## 3-hydroxydecanoyl-[acyl-carrier-protein] dehydratase (fabA), Proteus mirabilis

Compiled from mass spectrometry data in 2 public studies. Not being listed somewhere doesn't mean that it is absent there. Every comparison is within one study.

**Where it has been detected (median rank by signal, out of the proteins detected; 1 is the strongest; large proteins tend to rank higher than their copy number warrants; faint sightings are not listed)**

  biofilm (Proteus mirabilis with Escherichia coli) — no. 170 of 5300 (1 study)
  biofilm (Proteus mirabilis with Escherichia coli with Enterococcus faecalis) — no. 180 of 5700 (1 study)
  biofilm (Proteus mirabilis with Enterococcus faecalis) — no. 190 of 5000 (1 study)
  cultured cells — no. 650 of 1700 (1 study)